Rattus norvegicus Set (Protein SET) [Q63945]

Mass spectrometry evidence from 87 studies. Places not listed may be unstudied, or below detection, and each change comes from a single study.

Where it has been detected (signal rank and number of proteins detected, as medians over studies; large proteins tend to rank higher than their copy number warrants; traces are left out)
* PC12 cells	rank 110 of 3600 (3 studies, 99 to 2000)
* cardiac fibroblasts	rank 110 of 2800 (1 study)
* spleen	rank 110 of 2600 (1 study)
* INS-1 cells	rank 170 of 5000 (1 study)
* cultured neuronal cells	rank 260 of 6300 (1 study)
* RCS cells	rank 200 of 3400 (1 study)
* cortical neurons	rank 220 of 3300 (2 studies, 190 to 260)
* heart primordium	rank 340 of 7200 (1 study)
* ovary	rank 210 of 2400 (1 study)
* NR8383 cells	rank 310 of 3700 (2 studies, 200 to 420)
* cardiomyocytes	rank 350 of 3000 (3 studies, 180 to 2700)
* lung	rank 460 of 5100 (3 studies, 400 to 660)
* atrial cardiomyocytes	rank 440 of 4400 (1 study)
* INS-1E cells	rank 550 of 6300 (2 studies, 410 to 690)
* testis	rank 400 of 3000 (4 studies, 360 to 730)
* retina	rank 180 of 520 (2 studies, 160 to 200)
* INS-1 832/13 cells	rank 450 of 3200 (1 study)
* R28 cells	rank 580 of 4200 (1 study)
* primitive heart tube	rank 760 of 7100 (1 study)
* submandibular gland	rank 650 of 4700 (1 study)
* astrocytes	rank 450 of 2200 (2 studies, 380 to 530)
* glomerulus	rank 780 of 6200 (1 study)
* C6 cells	rank 330 of 1100 (2 studies, 320 to 340)
* primary hepatocytes	rank 480 of 2200 (1 study)
* kidney tubules	rank 810 of 5900 (1 study)
* ependymal cells	rank 360 of 1100 (1 study)
* oligodendrocyte precursor cells	rank 630 of 3400 (1 study)
* bronchoalveolar lavage fluid	rank 370 of 1100 (1 study)
* NR8383 macrophages	rank 420 of 1300 (1 study)
* medial amygdala	rank 780 of 4500 (1 study)
* lateral septum	rank 720 of 3800 (1 study)
* right atrium	rank 1000 of 5700 (1 study)
* colon	rank 590 of 1800 (1 study)
* right ventricle	rank 1000 of 5300 (1 study)
* kidney	rank 890 of 4000 (6 studies, 810 to 1300)
* heart ventricle	rank 670 of 2100 (1 study)
* neocortex	rank 830 of 3300 (1 study)
* skin	rank 420 of 780 (1 study)
* left ventricle	rank 1100 of 5400 (1 study)
* skeletal muscle	rank 810 of 2600 (2 studies, 710 to 920)
* cardiomyocyte-neuron co-culture	rank 820 of 2500 (1 study)
* periodontal ligament	rank 420 of 600 (1 study)
* spermatocytes	rank 1200 of 4300 (1 study)
* spinal cord	rank 1400 of 5500 (4 studies, 790 to 2100)
* heart	rank 1200 of 4100 (10 studies, middle half 860 to 1500)
* left atrium	rank 1400 of 5600 (1 study)
* trigeminal ganglion	rank 1300 of 4800 (1 study)
* muscle	rank 740 of 1400 (1 study)
* hippocampus	rank 1400 of 4800 (5 studies, 840 to 1500)
* spermatids	rank 1300 of 4200 (1 study)
* brain	rank 1100 of 3200 (9 studies, middle half 940 to 1300)
* Sertoli cells	rank 1400 of 4400 (1 study)
* heart left ventricle	rank 1200 of 3400 (3 studies, 1100 to 1300)
* liver	rank 1100 of 2800 (11 studies, middle half 950 to 1200)
* nucleus accumbens	rank 1800 of 5900 (2 studies, 1400 to 2100)
* visual cortex	rank 1000 of 1900 (1 study)
* neurointermediate lobe of pituitary	rank 2000 of 7000 (1 study)
* frontal cortex	rank 2300 of 5800 (2 studies, 1700 to 2900)
* medial prefrontal cortex	rank 2400 of 4500 (1 study)
* bone marrow mesenchymal stromal cells	rank 3100 of 7300 (1 study)

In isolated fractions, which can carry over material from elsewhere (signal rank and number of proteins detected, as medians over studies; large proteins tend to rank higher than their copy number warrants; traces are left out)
* PC12 cells, culture medium	rank 100 of 1600 (2 studies, 86 to 110)
* cultured neuronal cells, culture medium	rank 170 of 2900 (1 study)
* INS-1E cells, cytoplasm	rank 410 of 6800 (1 study)
* neonatal ventricular myocytes, culture medium	rank 130 of 620 (1 study)
* C6 cells, culture medium	rank 170 of 630 (1 study)
* INS-1E cells, membranes	rank 720 of 9300 (1 study)
* INS-1E cells, nucleus	rank 1900 of 9300 (1 study)

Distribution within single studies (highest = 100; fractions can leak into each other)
* spleen 100, testis 35, lung 34, brain 19, down to skeletal muscle 9
* fractions of INS-1E cells: cytoplasm 100, whole 68, membranes 38, nucleus 14

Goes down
* 6 days of differentiation vs undifferentiated — primary oligodendrocyte precursor cells from neonatal rat cortex, differentiated in culture — 1.8× (n=2)
* ATG5 knockout vs wild type — rat PC12 cells (total cell lysate) — 1.6× (n=3)

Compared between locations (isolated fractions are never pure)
* membrane fraction vs total lysate — Rattus norvegicus INS-1E cells — 2.2× lower (n=3)
* nucleus vs total lysate — Rattus norvegicus INS-1E cells — 5.1× lower (n=3)
* testis vs liver, both fresh frozen — Rattus norvegicus — 2.9× higher (n=4)
* testis vs kidney — Rattus norvegicus — 1.9× higher (n=4)
* testis vs liver — Rattus norvegicus — 2.5× higher (n=3)